Title: Rattus norvegicus Mep1b (Meprin A subunit beta)

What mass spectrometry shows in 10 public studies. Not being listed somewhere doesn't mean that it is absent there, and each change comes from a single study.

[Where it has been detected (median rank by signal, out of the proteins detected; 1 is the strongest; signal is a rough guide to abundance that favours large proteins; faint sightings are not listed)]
urine  no. 64 of 1900 (1 study)
intestinal fluid  no. 48 of 480 (1 study)
kidney  no. 690 of 4000 (6 studies, 370 to 2000)
kidney tubules  no. 1100 of 5900 (1 study)
glomerulus  no. 2100 of 6200 (1 study)

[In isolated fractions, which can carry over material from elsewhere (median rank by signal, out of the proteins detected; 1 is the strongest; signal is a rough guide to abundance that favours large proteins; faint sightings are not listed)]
urine, extracellular vesicles  no. 36 of 410 (1 study)

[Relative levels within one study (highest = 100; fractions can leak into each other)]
kidney 100

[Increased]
bile acid diet (1% w/w, 10 days) vs control diet, in colonic epithelial cells isolated from male Wistar Munich rats: 1.4× (n=5)

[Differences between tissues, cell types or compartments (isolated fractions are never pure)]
kidney vs lung, in Rattus norvegicus: quantified only in kidney (n=8, technical repeats)
tubules vs glomeruli, after ex vivo perifusion, in Rattus norvegicus: 3.1× higher (n=3)
lung vs kidney, in Rattus norvegicus: quantified only in kidney (n=4)
testis vs kidney, in Rattus norvegicus: quantified only in kidney (n=4)